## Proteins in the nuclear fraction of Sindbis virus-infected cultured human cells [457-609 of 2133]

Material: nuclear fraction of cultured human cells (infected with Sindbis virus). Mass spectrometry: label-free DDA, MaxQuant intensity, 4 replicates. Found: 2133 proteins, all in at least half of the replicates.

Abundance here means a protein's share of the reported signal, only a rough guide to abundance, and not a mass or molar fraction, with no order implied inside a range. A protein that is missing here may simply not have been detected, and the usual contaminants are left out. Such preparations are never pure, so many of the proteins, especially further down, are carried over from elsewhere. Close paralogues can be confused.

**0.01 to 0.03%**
{"Gene": "AAAS", "Description": "Aladin"}
{"Gene": "ABCF1", "Description": "ATP-binding cassette sub-family F member 1"}
{"Gene": "ADD1", "Description": "Alpha-adducin"}
{"Gene": "ADD3", "Description": "Gamma-adducin"}
{"Gene": "AHCTF1", "Description": "Protein ELYS"}
{"Gene": "ANKLE2", "Description": "Ankyrin repeat and LEM domain-containing protein 2"}
{"Gene": "ARID1A", "Description": "AT-rich interactive domain-containing protein 1A"}
{"Gene": "ARID2", "Description": "AT-rich interactive domain-containing protein 2"}
{"Gene": "ATP5F1A", "Description": "ATP synthase F(1) complex subunit alpha, mitochondrial"}
{"Gene": "BAG2", "Description": "BAG family molecular chaperone regulator 2"}
{"Gene": "BANF1", "Description": "Barrier-to-autointegration factor"}
{"Gene": "BAZ1A", "Description": "Bromodomain adjacent to zinc finger domain protein 1A"}
{"Gene": "BCAS2", "Description": "Pre-mRNA-splicing factor SPF27"}
{"Gene": "BMS1", "Description": "Ribosome biogenesis protein BMS1 homolog"}
{"Gene": "BRD3", "Description": "Bromodomain-containing protein 3"}
{"Gene": "BUB3", "Description": "Mitotic checkpoint protein BUB3"}
{"Gene": "BYSL", "Description": "Bystin"}
{"Gene": "CAPZA1", "Description": "F-actin-capping protein subunit alpha-1"}
{"Gene": "CBX1", "Description": "Chromobox protein homolog 1"}
{"Gene": "CCT4", "Description": "T-complex protein 1 subunit delta"}
{"Gene": "CHAF1B", "Description": "Chromatin assembly factor 1 subunit B"}
{"Gene": "CHAMP1", "Description": "Chromosome alignment-maintaining phosphoprotein 1"}
{"Gene": "COIL", "Description": "Coilin"}
{"Gene": "CPSF6", "Description": "Cleavage and polyadenylation specificity factor subunit 6"}
{"Gene": "CPSF7", "Description": "Cleavage and polyadenylation specificity factor subunit 7"}
{"Gene": "CTNNA1", "Description": "Catenin alpha-1"}
{"Gene": "CTNNBL1", "Description": "Beta-catenin-like protein 1"}
{"Gene": "DARS1", "Description": "Aspartate--tRNA ligase, cytoplasmic"}
{"Gene": "DDX20", "Description": "Probable ATP-dependent RNA helicase DDX20"}
{"Gene": "DHX30", "Description": "ATP-dependent RNA helicase DHX30"}
{"Gene": "DNMT1", "Description": "DNA (cytosine-5)-methyltransferase 1"}
{"Gene": "DNTTIP2", "Description": "Deoxynucleotidyltransferase terminal-interacting protein 2"}
{"Gene": "EEF1G", "Description": "Elongation factor 1-gamma"}
{"Gene": "EIF2S2", "Description": "Eukaryotic translation initiation factor 2 subunit 2"}
{"Gene": "EIF3D", "Description": "Eukaryotic translation initiation factor 3 subunit D"}
{"Gene": "EIF3G", "Description": "Eukaryotic translation initiation factor 3 subunit G"}
{"Gene": "EIF3H", "Description": "Eukaryotic translation initiation factor 3 subunit H"}
{"Gene": "EIF3J", "Description": "Eukaryotic translation initiation factor 3 subunit J"}
{"Gene": "EIF3M", "Description": "Eukaryotic translation initiation factor 3 subunit M"}
{"Gene": "EIF4B", "Description": "Eukaryotic translation initiation factor 4B"}
{"Gene": "EIF4G2", "Description": "Eukaryotic translation initiation factor 4 gamma 2"}
{"Gene": "EIF5A/EIF5AL1", "Description": "Eukaryotic translation initiation factor 5A-1"}
{"Gene": "EMG1", "Description": "Ribosomal RNA small subunit methyltransferase NEP1"}
{"Gene": "EPRS1", "Description": "Bifunctional glutamate/proline--tRNA ligase"}
{"Gene": "EWSR1", "Description": "RNA-binding protein EWS"}
{"Gene": "EXOSC10", "Description": "Exosome complex component 10"}
{"Gene": "FANCI", "Description": "Fanconi anemia group I protein"}
{"Gene": "FIP1L1", "Description": "Pre-mRNA 3'-end-processing factor FIP1"}
{"Gene": "FLOT1", "Description": "Flotillin-1"}
{"Gene": "GLYR1", "Description": "Cytokine-like nuclear factor N-PAC"}
{"Gene": "GNAI2", "Description": "Guanine nucleotide-binding protein G(i) subunit alpha-2"}
{"Gene": "GNL2", "Description": "Nucleolar GTP-binding protein 2"}
{"Gene": "HADHA", "Description": "Trifunctional enzyme subunit alpha, mitochondrial"}
{"Gene": "HADHB", "Description": "Trifunctional enzyme subunit beta, mitochondrial"}
{"Gene": "HK1", "Description": "Hexokinase-1"}
{"Gene": "HMGB1", "Description": "High mobility group protein B1"}
{"Gene": "HMGB2", "Description": "High mobility group protein B2"}
{"Gene": "HMGN5", "Description": "High mobility group nucleosome-binding domain-containing protein 5"}
{"Gene": "HSPA4", "Description": "Heat shock 70 kDa protein 4"}
{"Gene": "HSPA6/HSPA7", "Description": "Heat shock 70 kDa protein 6"}
{"Gene": "IARS2", "Description": "Isoleucine--tRNA ligase, mitochondrial"}
{"Gene": "IGF2BP3", "Description": "Insulin-like growth factor 2 mRNA-binding protein 3"}
{"Gene": "IMPDH2", "Description": "Inosine-5'-monophosphate dehydrogenase 2"}
{"Gene": "INA", "Description": "Alpha-internexin"}
{"Gene": "IQGAP1", "Description": "Ras GTPase-activating-like protein IQGAP1"}
{"Gene": "KPNA3", "Description": "Importin subunit alpha-4"}
{"Gene": "KRI1", "Description": "Protein KRI1 homolog"}
{"Gene": "KRR1", "Description": "KRR1 small subunit processome component homolog"}
{"Gene": "LBR", "Description": "Delta(14)-sterol reductase LBR"}
{"Gene": "LRRC59", "Description": "Leucine-rich repeat-containing protein 59"}
{"Gene": "MAK16", "Description": "Protein MAK16 homolog"}
{"Gene": "MAP1B", "Description": "Microtubule-associated protein 1B"}
{"Gene": "MOV10", "Description": "Helicase MOV-10"}
{"Gene": "MPHOSPH10", "Description": "U3 small nucleolar ribonucleoprotein protein MPP10"}
{"Gene": "MRTO4", "Description": "mRNA turnover protein 4 homolog"}
{"Gene": "MSN", "Description": "Moesin"}
{"Gene": "MTA1", "Description": "Metastasis-associated protein MTA1"}
{"Gene": "MTA2", "Description": "Metastasis-associated protein MTA2"}
{"Gene": "NAP1L1", "Description": "Nucleosome assembly protein 1-like 1"}
{"Gene": "NCBP1", "Description": "Nuclear cap-binding protein subunit 1"}
{"Gene": "NHP2", "Description": "H/ACA ribonucleoprotein complex subunit 2"}
{"Gene": "NIFK", "Description": "MKI67 FHA domain-interacting nucleolar phosphoprotein"}
{"Gene": "NIP7", "Description": "60S ribosome subunit biogenesis protein NIP7 homolog"}
{"Gene": "NIPBL", "Description": "Nipped-B-like protein"}
{"Gene": "NOL10", "Description": "Nucleolar protein 10"}
{"Gene": "NOL6", "Description": "Nucleolar protein 6"}
{"Gene": "NOL9", "Description": "Polynucleotide 5'-hydroxyl-kinase NOL9"}
{"Gene": "NOP14", "Description": "Nucleolar protein 14"}
{"Gene": "NOP16", "Description": "Nucleolar protein 16"}
{"Gene": "NUFIP2", "Description": "FMR1-interacting protein NUFIP2"}
{"Gene": "NUP210", "Description": "Nuclear pore membrane glycoprotein 210"}
{"Gene": "NUP35", "Description": "Nucleoporin NUP35"}
{"Gene": "NUP62", "Description": "Nuclear pore glycoprotein p62"}
{"Gene": "NXF1", "Description": "Nuclear RNA export factor 1"}
{"Gene": "PCBP1", "Description": "Poly(rC)-binding protein 1"}
{"Gene": "PCM1", "Description": "Pericentriolar material 1 protein"}
{"Gene": "PHB2", "Description": "Prohibitin-2"}
{"Gene": "POLR1A", "Description": "DNA-directed RNA polymerase I subunit RPA1"}
{"Gene": "POLR1G", "Description": "DNA-directed RNA polymerase I subunit RPA34"}
{"Gene": "PRP4K", "Description": "Serine/threonine-protein kinase PRP4 homolog"}
{"Gene": "PRPF4", "Description": "U4/U6 small nuclear ribonucleoprotein Prp4"}
{"Gene": "PRRC2A", "Description": "Protein PRRC2A"}
{"Gene": "PUM3", "Description": "Pumilio homolog 3"}
{"Gene": "QARS1", "Description": "Glutamine--tRNA ligase"}
{"Gene": "RAD21", "Description": "Double-strand-break repair protein rad21 homolog"}
{"Gene": "RBBP7", "Description": "Histone-binding protein RBBP7"}
{"Gene": "RBM28", "Description": "RNA-binding protein 28"}
{"Gene": "RPA1", "Description": "Replication protein A 70 kDa DNA-binding subunit"}
{"Gene": "RPL18A", "Description": "Large ribosomal subunit protein eL20"}
{"Gene": "RPL19", "Description": "Large ribosomal subunit protein eL19"}
{"Gene": "RPL24", "Description": "Large ribosomal subunit protein eL24"}
{"Gene": "RPL29", "Description": "Large ribosomal subunit protein eL29"}
{"Gene": "RPL32", "Description": "Large ribosomal subunit protein eL32"}
{"Gene": "RPL34", "Description": "Large ribosomal subunit protein eL34"}
{"Gene": "RPL35A", "Description": "Large ribosomal subunit protein eL33"}
{"Gene": "RPL36", "Description": "Large ribosomal subunit protein eL36"}
{"Gene": "RPL37A", "Description": "Large ribosomal subunit protein eL43"}
{"Gene": "RPS15", "Description": "Small ribosomal subunit protein uS19"}
{"Gene": "RPS23", "Description": "Small ribosomal subunit protein uS12"}
{"Gene": "RPS24", "Description": "Small ribosomal subunit protein eS24"}
{"Gene": "RPS26/RPS26P11", "Description": "Small ribosomal subunit protein eS26"}
{"Gene": "RRP9", "Description": "U3 small nucleolar RNA-interacting protein 2"}
{"Gene": "SEH1L", "Description": "Nucleoporin SEH1"}
{"Gene": "SF3A2", "Description": "Splicing factor 3A subunit 2"}
{"Gene": "SF3B6", "Description": "Splicing factor 3B subunit 6"}
{"Gene": "SHMT2", "Description": "Serine hydroxymethyltransferase, mitochondrial"}
{"Gene": "SLC25A5", "Description": "ADP/ATP translocase 2"}
{"Gene": "SMARCC1", "Description": "SWI/SNF complex subunit SMARCC1"}
{"Gene": "SNAP23", "Description": "Synaptosomal-associated protein 23"}
{"Gene": "SNRPB2", "Description": "U2 small nuclear ribonucleoprotein B''"}
{"Gene": "SNRPG/SNRPGP15", "Description": "Small nuclear ribonucleoprotein G"}
{"Gene": "SNW1", "Description": "SNW domain-containing protein 1"}
{"Gene": "SPTBN2", "Description": "Spectrin beta chain, non-erythrocytic 2"}
{"Gene": "SRP14", "Description": "Signal recognition particle 14 kDa protein"}
{"Gene": "SRP9", "Description": "Signal recognition particle 9 kDa protein"}
{"Gene": "SRSF11", "Description": "Serine/arginine-rich splicing factor 11"}
{"Gene": "STAG2", "Description": "Cohesin subunit SA-2"}
{"Gene": "TEX10", "Description": "Testis-expressed protein 10"}
{"Gene": "THOC2", "Description": "THO complex subunit 2"}
{"Gene": "THOC5", "Description": "THO complex subunit 5"}
{"Gene": "TOMM22", "Description": "Mitochondrial import receptor subunit TOM22 homolog"}
{"Gene": "URB1", "Description": "Nucleolar pre-ribosomal-associated protein 1"}
{"Gene": "UTP15", "Description": "U3 small nucleolar RNA-associated protein 15 homolog"}
{"Gene": "UTP18", "Description": "U3 small nucleolar RNA-associated protein 18 homolog"}
{"Gene": "UTP20", "Description": "Small subunit processome component 20 homolog"}
{"Gene": "UTP4", "Description": "U3 small nucleolar RNA-associated protein 4 homolog"}
{"Gene": "WBP11", "Description": "WW domain-binding protein 11"}
{"Gene": "WDR1", "Description": "WD repeat-containing protein 1"}
{"Gene": "WDR43", "Description": "WD repeat-containing protein 43"}
{"Gene": "WTAP", "Description": "Pre-mRNA-splicing regulator WTAP"}
{"Gene": "XRCC1", "Description": "DNA repair protein XRCC1"}
{"Gene": "ZC3H14", "Description": "Zinc finger CCCH domain-containing protein 14"}
{"Gene": "ZNF512", "Description": "Zinc finger protein 512"}